Mus musculus Tmigd1, Transmembrane and immunoglobulin domain-containing protein 1

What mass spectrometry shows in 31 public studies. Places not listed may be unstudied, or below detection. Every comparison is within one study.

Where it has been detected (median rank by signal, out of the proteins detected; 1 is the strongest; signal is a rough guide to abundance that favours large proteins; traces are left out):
feces (microbial community with Mus musculus)	rank 500 of 750 (1 study)
small intestine epithelium	rank 1300 of 4200 (2 studies, 720 to 1800)
urine	rank 940 of 2000 (1 study)
kidney	rank 1800 of 5500 (18 studies, middle half 1400 to 1900)
ileum	rank 2000 of 6100 (1 study)
intestinal epithelial cells	rank 2500 of 7300 (1 study)
kidney tubules	rank 2300 of 6100 (2 studies, 2100 to 2500)
small intestine	rank 3100 of 6900 (1 study)
colon epithelial cells	rank 3100 of 4700 (1 study)
intestine	rank 5100 of 8000 (1 study)

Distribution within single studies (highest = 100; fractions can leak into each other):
kidney 100, brain 15, liver 11
kidney 100
kidney 100, liver 10, brain 7
kidney 100, small intestine 84, large intestine 10

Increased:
kidney of C57BL/6J mice | 4 weeks vs 1 week of age | 3.4× (n=10)

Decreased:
kidney of adult mice | unilateral ureteral obstruction vs sham operation | 2.8× (n=5)
kidney of adult male C57BL/6 mice | sepsis-associated acute kidney injury vs sepsis without kidney injury, both 24 h after LPS | 1.8× (n=6)
kidney of mice with hepatocyte-specific Uox deletion and control mice | liver-specific Uox knockout vs control | 1.8× (n=6)

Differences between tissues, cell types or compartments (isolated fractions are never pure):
Mus musculus | villi vs crypts, both pair-fed | 12× higher (n=7)
Mus musculus | kidney vs brain | 6.5× higher (n=2)
Mus musculus | kidney vs brain | 15× higher (n=2)
Mus musculus nuclear extract | kidney vs liver, ZT10 | quantified only in Kidney ZT10 (n=3)
Mus musculus | lung vs kidney | quantified only in kidney (n=3)
Mus musculus | epithelial cell-enriched fraction vs whole jejunum tissue | 3.4× higher (n=9)